# HNRPC (Heterogeneous nuclear ribonucleoprotein C (C1/C2)), Bos taurus [Q3SX47]

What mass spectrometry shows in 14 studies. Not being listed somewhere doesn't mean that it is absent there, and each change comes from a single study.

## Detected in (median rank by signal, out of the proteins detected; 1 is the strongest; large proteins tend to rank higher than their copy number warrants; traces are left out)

blastocyst [no. 200 of 2200 (2 studies, 120 to 280)]
cumulus cells [no. 220 of 2100 (1 study)]
anterior pituitary [no. 300 of 3800 (1 study)]
myoblasts [no. 540 of 4800 (1 study)]
granulosa cells [no. 560 of 4100 (1 study)]
testis [no. 700 of 4400 (1 study)]
MDBK cells [no. 640 of 3100 (1 study)]
oocytes [no. 280 of 560 (1 study)]
corpus luteum [no. 490 of 1700 (1 study)]
endometrial epithelial cells [no. 500 of 1700 (1 study)]
MDBK cells (Bos taurus with Caprine alphaherpesvirus 1) [no. 730 of 3100 (1 study)]
submandibular gland [no. 980 of 3100 (1 study)]
4-6 cell embryo [no. 730 of 1600 (1 study)]
8-12 cell embryo [no. 990 of 1600 (1 study)]
embryo [no. 1100 of 1700 (1 study)]

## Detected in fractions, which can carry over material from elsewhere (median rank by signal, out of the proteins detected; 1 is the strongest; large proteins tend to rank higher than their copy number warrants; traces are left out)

endometrium, decellularized extracellular matrix [no. 220 of 1900 (1 study)]
oviduct, decellularized extracellular matrix [no. 330 of 2500 (1 study)]
ovarian cortex, decellularized extracellular matrix [no. 300 of 1900 (1 study)]
ovarian medulla, decellularized extracellular matrix [no. 330 of 2200 (1 study)]

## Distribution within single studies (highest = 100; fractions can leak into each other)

blastocyst 100, 4-6 cell embryo 16, 8-12 cell embryo 9

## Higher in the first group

blastocyst vs 8-12 cell stage — pools of 4 in vivo-developed embryos from Holstein donor cows — 7.6x (n=4)

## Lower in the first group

pregnancy month >7 vs month 1-2 — corpus luteum of German Fleckvieh dairy cows — 2.4x (n=8)